nhaA (Na(+)/H(+) antiporter NhaA), Escherichia coli [P13738]

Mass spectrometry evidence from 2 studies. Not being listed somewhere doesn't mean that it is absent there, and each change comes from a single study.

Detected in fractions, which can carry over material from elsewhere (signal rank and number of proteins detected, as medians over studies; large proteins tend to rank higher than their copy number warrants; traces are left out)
• cultured cells, membrane vesicles, gradient fraction 4: no. 560 of 2000 (1 study)

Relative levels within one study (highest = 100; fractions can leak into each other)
• fractions of cultured cells: membrane vesicles, gradient fraction 4 100, membrane vesicles, gradient fraction 3 94, membrane vesicles, gradient fraction 2 78, membrane vesicles, gradient fraction 5 75, down to membrane vesicles 28

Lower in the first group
• nitroxoline-resistant mutant M7 vs wild type — Escherichia coli ATCC 25922 grown to early stationary phase in Mueller-Hinton broth — 1.7× (n=4)